Urine proteome of symptomatic post-menopausal women with and without endometrial cancer

Voided, self-collected urine was obtained from post-menopausal women referred with symptoms suspicious for endometrial cancer. Cancer was confirmed by histopathology in the cases, and ruled out in the controls by standard clinical work-up with a year of follow-up. Peptides were measured by data-independent SWATH mass spectrometry. Urinary proteins can come from plasma filtered by the kidney and from cells and fluid shed from the genital tract into the urine stream.

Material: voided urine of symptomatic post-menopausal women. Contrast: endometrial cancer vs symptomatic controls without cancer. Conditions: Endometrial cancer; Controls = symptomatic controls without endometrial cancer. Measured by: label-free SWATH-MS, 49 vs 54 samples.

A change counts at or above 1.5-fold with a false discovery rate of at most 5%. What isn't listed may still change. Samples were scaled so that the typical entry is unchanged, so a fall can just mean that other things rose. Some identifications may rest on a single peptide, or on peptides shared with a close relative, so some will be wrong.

Of 423 proteins compared, 23 were higher and 5 lower in “Endometrial cancer” than in “Controls”.

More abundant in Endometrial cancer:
• CAMP Cathelicidin antimicrobial peptide — 3.2-fold
• LDHA L-lactate dehydrogenase A chain — 2.7-fold
• DYNC1LI1 Cytoplasmic dynein 1 light intermediate chain 1 — 2.7-fold
• APEH Acylamino-acid-releasing enzyme — 2.5-fold
• TGFBI Transforming growth factor-beta-induced protein ig-h3 — 2.3-fold
• RTN4 Reticulon-4 — 2.2-fold
• KHSRP Far upstream element-binding protein 2 — 2.2-fold
• H4C1 Histone H4 — 2.1-fold
• NAP1L1 Nucleosome assembly protein 1-like 1 — 2.1-fold
• IGHV3-33 Immunoglobulin heavy variable 3-33 — 2-fold
• PDIA6 Protein disulfide-isomerase A6 — 2-fold
• ARG1 Arginase-1 — 1.9-fold
• TKT Transketolase — 1.9-fold
• B4GAT1 Beta-1,4-glucuronyltransferase 1 — 1.8-fold
• GDI2 Rab GDP dissociation inhibitor beta — 1.7-fold
• DENR Density-regulated protein — 1.7-fold
• PSMB8 Proteasome subunit beta type-8 — 1.7-fold
• IGF2R Cation-independent mannose-6-phosphate receptor — 1.7-fold
• PDIA3 Protein disulfide-isomerase A3 — 1.7-fold
• HSP90AA1 Heat shock protein HSP 90-alpha — 1.7-fold
• ITGB1 Integrin beta-1 — 1.7-fold
• RPS28 Small ribosomal subunit protein eS28 — 1.6-fold
• IGHV3-23 Immunoglobulin heavy variable 3-23 — 1.6-fold

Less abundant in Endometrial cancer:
• CDH13 Cadherin-13 — 2.4-fold
• GRN Progranulin — 1.9-fold
• CHGB Secretogranin-1 — 1.8-fold
• ICOSLG ICOS ligand — 1.7-fold
• CD55 Complement decay-accelerating factor — 1.5-fold

Many of the proteins higher in the cancer group are normally inside cells: the ribosomal protein RPS28, the glycolytic enzyme LDHA, transketolase, the ER chaperones PDIA3 and PDIA6, HSP90 and histone H4. The neutrophil proteins cathelicidin (CAMP) and arginase-1 are also higher, which points to more shed epithelial or inflammatory cells in some of the cancer patients' urine rather than to a uniform shift. Women vary widely in this pattern, and urine composition also depends on hydration, kidney function and medication.